Plasma metabolites after Zone 1 REBOA versus no REBOA in injured pigs, two hours after shock

All pigs in this comparison received blast brain trauma, bilateral open femur fractures and hemorrhagic shock. One group also had a REBOA balloon inflated in Zone 1, the descending thoracic aorta, for the last 30 minutes of shock, which cuts off blood flow to the liver, gut and kidneys. Plasma was taken two hours after the end of shock and analyzed by negative-mode LC-MS.

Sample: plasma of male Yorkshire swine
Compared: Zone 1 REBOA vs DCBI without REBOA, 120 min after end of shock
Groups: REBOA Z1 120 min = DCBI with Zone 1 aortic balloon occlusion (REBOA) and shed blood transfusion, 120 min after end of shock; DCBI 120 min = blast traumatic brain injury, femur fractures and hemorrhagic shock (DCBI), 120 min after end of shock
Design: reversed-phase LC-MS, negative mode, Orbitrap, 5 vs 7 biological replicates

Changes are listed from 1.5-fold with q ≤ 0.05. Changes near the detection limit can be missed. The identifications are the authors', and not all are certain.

Of 26 compounds compared, 3 were higher and none lower in “REBOA Z1 120 min” than in “DCBI 120 min”.

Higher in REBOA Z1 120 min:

| compound | factor | replicates agreeing |
| --- | --- | --- |
| Malic acid | 3.8x | 5/5 |
| Succinic acid | 2.7x | 5/5 |
| Ascorbic acid | 1.8x | 5/5 |

Malate and succinate, which build up during ischemia, stay raised after Zone 1 occlusion, while in injured animals without REBOA they have largely returned toward sham levels. This points to a longer-lasting ischemic load from the abdominal organs that were cut off from blood flow.